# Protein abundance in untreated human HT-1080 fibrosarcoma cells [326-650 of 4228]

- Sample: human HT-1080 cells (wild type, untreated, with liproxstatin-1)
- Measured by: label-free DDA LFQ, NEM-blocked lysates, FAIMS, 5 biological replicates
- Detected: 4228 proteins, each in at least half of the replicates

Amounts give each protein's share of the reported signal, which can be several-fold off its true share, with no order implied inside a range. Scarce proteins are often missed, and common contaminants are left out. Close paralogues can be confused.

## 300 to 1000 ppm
- AARS1 Alanine--tRNA ligase, cytoplasmic
- ABCE1 ATP-binding cassette sub-family E member 1
- ACAT2 Acetyl-CoA acetyltransferase, cytosolic
- ACO2 Aconitate hydratase, mitochondrial
- ACTL8 Actin-like protein 8
- ACTR2 Actin-related protein 2
- ADH5 Alcohol dehydrogenase class-3
- ANP32B Acidic leucine-rich nuclear phosphoprotein 32 family member B
- ANXA6 Annexin A6
- ARCN1 Coatomer subunit delta
- ARF1/ARF3 ADP-ribosylation factor 1
- ARPC1A Actin related protein 2/3 complex subunit 1A
- ARPC2 Actin-related protein 2/3 complex subunit 2
- ARPC4 Actin-related protein 2/3 complex subunit 4
- ASNS Asparagine synthetase [glutamine-hydrolyzing]
- ATIC Bifunctional purine biosynthesis protein ATIC
- ATP1B3 Sodium/potassium-transporting ATPase subunit beta-3
- ATP5F1C ATP synthase F(1) complex subunit gamma, mitochondrial
- ATP5F1D ATP synthase F(1) complex subunit delta, mitochondrial
- ATP6V1A V-type proton ATPase catalytic subunit A
- BSG Basigin
- CALD1 Caldesmon 1
- CBX3 Chromobox protein homolog 3
- CDV3 Protein CDV3 homolog
- CHORDC1 Cysteine and histidine-rich domain-containing protein 1
- CLIC4 Chloride intracellular channel protein 4
- CNN3 Calponin-3
- CPNE3 Copine-3
- CS Citrate synthase, mitochondrial
- CSE1L Exportin-2
- CTSB Cathepsin B
- CTTN Src substrate cortactin
- DDT/DDTL D-dopachrome decarboxylase
- DDX17 Probable ATP-dependent RNA helicase DDX17
- DDX3X ATP-dependent RNA helicase DDX3X
- DDX46 Probable ATP-dependent RNA helicase DDX46
- DEK Protein DEK
- DHCR7 7-dehydrocholesterol reductase
- DNAH9 Dynein axonemal heavy chain 9
- DPYSL2 Dihydropyrimidinase-related protein 2
- DSTN Destrin
- EFTUD2 116 kDa U5 small nuclear ribonucleoprotein component
- EHD4 EH domain-containing protein 4
- EIF2A Eukaryotic translation initiation factor 2A
- EIF2S2 Eukaryotic translation initiation factor 2 subunit 2
- EIF3A Eukaryotic translation initiation factor 3 subunit A
- EIF3E Eukaryotic translation initiation factor 3 subunit E
- EIF4B Eukaryotic translation initiation factor 4B
- EIF4E Eukaryotic translation initiation factor 4E
- ELAVL1 ELAV-like protein 1
- ESD S-formylglutathione hydrolase
- EWSR1 RNA-binding protein EWS
- FAU Ubiquitin-like FUBI-ribosomal protein eS30 fusion protein
- FDPS Farnesyl pyrophosphate synthase
- FEN1 Flap endonuclease 1
- FH Fumarate hydratase, mitochondrial
- FHL1 Four and a half LIM domains protein 1
- FKBP3 Peptidyl-prolyl cis-trans isomerase FKBP3
- FUBP1 Far upstream element-binding protein 1
- GLO1 Lactoylglutathione lyase
- GNAI2 Guanine nucleotide-binding protein G(i) subunit alpha-2
- GNB1 Guanine nucleotide-binding protein G(I)/G(S)/G(T) subunit beta-1
- GPI Glucose-6-phosphate isomerase
- GTPBP4 GTP-binding protein 4
- HDAC2 Histone deacetylase 2
- HNRNPH3 Heterogeneous nuclear ribonucleoprotein H3
- HNRNPUL2 Heterogeneous nuclear ribonucleoprotein U-like protein 2
- HSD17B4 Peroxisomal multifunctional enzyme type 2
- HSPH1 Heat shock protein 105 kDa
- ILF2 Interleukin enhancer-binding factor 2
- IPO5 Importin-5
- IPO7 Importin-7
- ITGA2 Integrin alpha-2
- KARS1 Lysine--tRNA ligase
- KHSRP Far upstream element-binding protein 2
- KPNA3 Importin subunit alpha-4
- KRT8 Keratin, type II cytoskeletal 8
- LMNB1 Lamin-B1
- LYAR Cell growth-regulating nucleolar protein
- M6PR Cation-dependent mannose-6-phosphate receptor
- MACROH2A1 Core histone macro-H2A.1
- MAP4 Microtubule-associated protein 4
- MAT2A S-adenosylmethionine synthase isoform type-2
- MEMO1 Protein MEMO1
- MME Neprilysin
- MRTO4 mRNA turnover protein 4 homolog
- MTHFD1 C-1-tetrahydrofolate synthase, cytoplasmic
- MYBBP1A Myb-binding protein 1A
- MYDGF Myeloid-derived growth factor
- NAMPT Nicotinamide phosphoribosyltransferase
- NOP56 Nucleolar protein 56
- NSUN2 RNA cytosine C(5)-methyltransferase NSUN2
- PARK7 Parkinson disease protein 7
- PARP1 Poly [ADP-ribose] polymerase 1
- PCNP PEST proteolytic signal-containing nuclear protein
- PDIA4 Protein disulfide-isomerase A4
- PEBP1 Phosphatidylethanolamine-binding protein 1
- PHB1 Prohibitin 1
- PHF5A PHD finger-like domain-containing protein 5A
- PHGDH D-3-phosphoglycerate dehydrogenase
- PLS3 Plastin-3
- PODXL Podocalyxin
- PPA1 Inorganic pyrophosphatase
- PPP1CA Serine/threonine-protein phosphatase PP1-alpha catalytic subunit
- PRDX2 Peroxiredoxin-2
- PSMA1 Proteasome subunit alpha type-1
- PSMA2 Proteasome subunit alpha type-2
- PSMA3 Proteasome subunit alpha type-3
- PSMB2 Proteasome subunit beta type-2
- PSMB4 Proteasome subunit beta type-4
- PSMB7 Proteasome subunit beta type-7
- PSMD14 26S proteasome non-ATPase regulatory subunit 14
- PSMD7 26S proteasome non-ATPase regulatory subunit 7
- PTMA Prothymosin alpha
- PYGL Glycogen phosphorylase, liver form
- RAB5C Ras-related protein Rab-5C
- RAB6A Ras-related protein Rab-6A
- RAB8A Ras-related protein Rab-8A
- RAC1/RAC3 Ras-related C3 botulinum toxin substrate 1
- RALY RNA-binding protein Raly
- RANBP1 Ran-specific GTPase-activating protein
- RARS1 Arginine--tRNA ligase, cytoplasmic
- RBBP4 Histone-binding protein RBBP4
- RBM8A RNA-binding protein 8A
- RHOA Transforming protein RhoA
- RNH1 Ribonuclease inhibitor
- RPL22L1 Ribosomal protein eL22-like
- RPL27A Large ribosomal subunit protein uL15
- RPL30 Large ribosomal subunit protein eL30
- RPL36 Large ribosomal subunit protein eL36
- RPL37A Large ribosomal subunit protein eL43
- RPN2 Dolichyl-diphosphooligosaccharide--protein glycosyltransferase subunit 2
- RPS21 Small ribosomal subunit protein eS21
- RPS27 Small ribosomal subunit protein eS27
- RPS27L Ribosomal protein eS27-like
- RPS28 Small ribosomal subunit protein eS28
- RRS1 Ribosome biogenesis regulatory protein homolog
- RSL1D1 Ribosomal L1 domain-containing protein 1
- RTN4 Reticulon-4
- S100A11 Protein S100-A11
- SARNP SAP domain-containing ribonucleoprotein
- SEC61A1 Protein transport protein Sec61 subunit alpha isoform 1
- SEPTIN11 Septin-11
- SEPTIN2 Septin-2
- SEPTIN7 Septin-7
- SERPINH1 Serpin H1
- SF1 Splicing factor 1
- SF3A1 Splicing factor 3A subunit 1
- SF3A3 Splicing factor 3A subunit 3
- SH3BGRL3 SH3 domain-binding glutamic acid-rich-like protein 3
- SHMT2 Serine hydroxymethyltransferase, mitochondrial
- SLC2A1 Solute carrier family 2, facilitated glucose transporter member 1
- SLC7A5 Large neutral amino acids transporter small subunit 1
- SND1 Staphylococcal nuclease domain-containing protein 1
- SNRPA U1 small nuclear ribonucleoprotein A
- SNRPB/SNRPN Small nuclear ribonucleoprotein-associated proteins B and B'
- SNRPD2 Small nuclear ribonucleoprotein Sm D2
- SNRPE Small nuclear ribonucleoprotein E
- SNRPF Small nuclear ribonucleoprotein F
- SNRPG/SNRPGP15 Small nuclear ribonucleoprotein G
- SRP14 Signal recognition particle 14 kDa protein
- SSBP1 Single-stranded DNA-binding protein, mitochondrial
- STIP1 Stress-induced-phosphoprotein 1
- TBL1XR1 F-box-like/WD repeat-containing protein TBL1XR1
- TFRC Transferrin receptor protein 1
- TGM2 Protein-glutamine gamma-glutamyltransferase 2
- THRAP3 Thyroid hormone receptor-associated protein 3
- TIPRL TIP41-like protein
- TUBB3 Tubulin beta-3 chain
- TWF2 Twinfilin-2
- TXNDC5 Thioredoxin domain-containing protein 5
- TXNL1 Thioredoxin-like protein 1
- TXNRD1 Thioredoxin reductase 1, cytoplasmic
- U2AF1 Splicing factor U2AF 35 kDa subunit
- UAP1 UDP-N-acetylhexosamine pyrophosphorylase
- UBA1 Ubiquitin-like modifier-activating enzyme 1
- UBA2 SUMO-activating enzyme subunit 2
- UBTF Nucleolar transcription factor 1
- VASP Vasodilator-stimulated phosphoprotein
- XPO1 Exportin-1
- YARS1 Tyrosine--tRNA ligase, cytoplasmic
- YWHAG 14-3-3 protein gamma
- ZNF207 BUB3-interacting and GLEBS motif-containing protein ZNF207
- ZYX Zyxin

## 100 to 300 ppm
- ABHD14B Putative protein-lysine deacylase ABHD14B
- ACAT1 Acetyl-CoA acetyltransferase, mitochondrial
- ACTL6A Actin-like protein 6A
- ADSL Adenylosuccinate lyase
- ALYREF THO complex subunit 4
- ANP32A Acidic leucine-rich nuclear phosphoprotein 32 family member A
- ARPC3 Actin-related protein 2/3 complex subunit 3
- BASP1 Brain acid soluble protein 1
- BOLA2 BolA-like protein 2
- BUB3 Mitotic checkpoint protein BUB3
- CALU Calumenin
- CAND1 Cullin-associated NEDD8-dissociated protein 1
- CAPN2 Calpain-2 catalytic subunit
- CARS1 Cysteine--tRNA ligase, cytoplasmic
- CAV1 Caveolin-1
- CCAR2 Cell cycle and apoptosis regulator protein 2
- CCNB2 G2/mitotic-specific cyclin-B2
- CNN2 Calponin-2
- COPB2 Coatomer subunit beta'
- COPG1 Coatomer subunit gamma-1
- CORO1B Coronin-1B
- CPNE1 Copine-1
- CPSF6 Cleavage and polyadenylation specificity factor subunit 6
- CRIP2 Cysteine-rich protein 2
- CSDE1 Cold shock domain-containing protein E1
- CSNK2A1/CSNK2A3 Casein kinase II subunit alpha
- CYB5B Cytochrome b5 type B
- CYCS Cytochrome c
- DBN1 Drebrin
- DDAH1 N(G),N(G)-dimethylarginine dimethylaminohydrolase 1
- DDB1 DNA damage-binding protein 1
- DDOST Dolichyl-diphosphooligosaccharide--protein glycosyltransferase 48 kDa subunit
- DDX18 ATP-dependent RNA helicase DDX18
- DLD Dihydrolipoyl dehydrogenase, mitochondrial
- DLST Dihydrolipoyllysine-residue succinyltransferase component of 2-oxoglutarate dehydrogenase complex, mitochondrial
- DNAJA2 DnaJ homolog subfamily A member 2
- DTYMK Thymidylate kinase
- DYNC1I2 Cytoplasmic dynein 1 intermediate chain 2
- EDF1 Endothelial differentiation-related factor 1
- EIF1 Eukaryotic translation initiation factor 1
- EIF3B Eukaryotic translation initiation factor 3 subunit B
- EIF3C/EIF3CL Eukaryotic translation initiation factor 3 subunit C
- EIF3D Eukaryotic translation initiation factor 3 subunit D
- EIF3F Eukaryotic translation initiation factor 3 subunit F
- EIF3I Eukaryotic translation initiation factor 3 subunit I
- EIF3L Eukaryotic translation initiation factor 3 subunit L
- EIF5B Eukaryotic translation initiation factor 5B
- EIF6 Eukaryotic translation initiation factor 6
- EMD Emerin
- ERP29 Endoplasmic reticulum resident protein 29
- ETF1 Eukaryotic peptide chain release factor subunit 1
- FKBP4 Peptidyl-prolyl cis-trans isomerase FKBP4
- G6PD Glucose-6-phosphate 1-dehydrogenase
- GBE1 1,4-alpha-glucan-branching enzyme
- GLS Glutaminase kidney isoform, mitochondrial
- GLUD1/GLUD2 Glutamate dehydrogenase 1, mitochondrial
- GMPS GMP synthase [glutamine-hydrolyzing]
- H2AZ2/H2AZ1 Histone H2A.V
- HACD3 Very-long-chain (3R)-3-hydroxyacyl-CoA dehydratase 3
- HK1 Hexokinase-1
- HNRNPDL Heterogeneous nuclear ribonucleoprotein D-like
- HNRNPR Heterogeneous nuclear ribonucleoprotein R
- HYOU1 Hypoxia up-regulated protein 1
- IARS1 Isoleucine--tRNA ligase, cytoplasmic
- IGF2BP2 Insulin-like growth factor 2 mRNA-binding protein 2
- ITGA3 Integrin alpha-3
- KHDRBS1 KH domain-containing, RNA-binding, signal transduction-associated protein 1
- KIF5B Kinesin-1 heavy chain
- KPNA2 Importin subunit alpha-1
- LMNB2 Lamin-B2
- LUC7L2 Putative RNA-binding protein Luc7-like 2
- MCM2 DNA replication licensing factor MCM2
- MCM3 DNA replication licensing factor MCM3
- MCM4 DNA replication licensing factor MCM4
- MVP Major vault protein
- MYL12B Myosin regulatory light chain 12B
- NAA50 N-alpha-acetyltransferase 50
- NEDD8 Ubiquitin-like protein NEDD8
- NOP58 Nucleolar protein 58
- NUDT21 Cleavage and polyadenylation specificity factor subunit 5
- NUP50 Nuclear pore complex protein Nup50
- OAT Ornithine aminotransferase, mitochondrial
- OLA1 Obg-like ATPase 1
- PAFAH1B2 Platelet-activating factor acetylhydrolase IB subunit alpha2
- PAK2 Serine/threonine-protein kinase PAK 2
- PDAP1 28 kDa heat- and acid-stable phosphoprotein
- PEX1 Peroxisomal ATPase PEX1
- PFN2 Profilin
- PITPNB Phosphatidylinositol transfer protein beta isoform
- PLIN3 Perilipin-3
- PNP Purine nucleoside phosphorylase
- PPIF Peptidyl-prolyl cis-trans isomerase F, mitochondrial
- PRDX3 Thioredoxin-dependent peroxide reductase, mitochondrial
- PRKCSH Glucosidase 2 subunit beta
- PRMT5 Protein arginine N-methyltransferase 5
- PRPS1 Ribose-phosphate pyrophosphokinase 1
- PRPS2 Ribose-phosphate pyrophosphokinase 2
- PSIP1 PC4 and SFRS1-interacting protein
- PSMB3 Proteasome subunit beta type-3
- PSMC2 26S proteasome regulatory subunit 7
- PSMC5 26S proteasome regulatory subunit 8
- PSMD11 26S proteasome non-ATPase regulatory subunit 11
- PUF60 Poly(U)-binding-splicing factor PUF60
- PYGB Glycogen phosphorylase, brain form
- RAB11B/RAB11A Ras-related protein Rab-11B
- RAP1B/RAP1BL Ras-related protein Rap-1b
- RBM14 RNA-binding protein 14
- RBM3 RNA-binding protein 3
- RER1 Protein RER1
- RPL18A Large ribosomal subunit protein eL20
- RPS5 Small ribosomal subunit protein uS7
- SAE1 SUMO-activating enzyme subunit 1
- SBDS Ribosome maturation protein SBDS
- SEC61B Protein transport protein Sec61 subunit beta
- SF3B1 Splicing factor 3B subunit 1
- SF3B2 Splicing factor 3B subunit 2
- SF3B4 Splicing factor 3B subunit 4
- SH3GL1 Endophilin-A2
- SH3KBP1 SH3 domain-containing kinase-binding protein 1
- SLC1A5 Neutral amino acid transporter B(0)
- SLC3A2 Amino acid transporter heavy chain SLC3A2
- SNRPB2 U2 small nuclear ribonucleoprotein B''
- SOD1 Superoxide dismutase [Cu-Zn]
- SQSTM1 Sequestosome-1
- SRRT Serrate RNA effector molecule homolog
- SRSF1 Serine/arginine-rich splicing factor 1
- SSR1 Translocon-associated protein subunit alpha
- ST13/ST13P5/ST13P4 Hsc70-interacting protein
- STMN1 Stathmin
- STRAP Serine-threonine kinase receptor-associated protein
- SUPT16H FACT complex subunit SPT16
- SYNE1 Nesprin-1
- TMED10 Transmembrane emp24 domain-containing protein 10
- TOP1 DNA topoisomerase 1
- TUBA1C Tubulin alpha-1C chain
- TUBA4A Tubulin alpha-4A chain
- TUBB2A/TUBB2B Tubulin beta-2A chain
- TXNDC17 Thioredoxin domain-containing protein 17
- UBAP2L Ubiquitin-associated protein 2-like
- UBE2L3 Ubiquitin-conjugating enzyme E2 L3
- UTP20 Small subunit processome component 20 homolog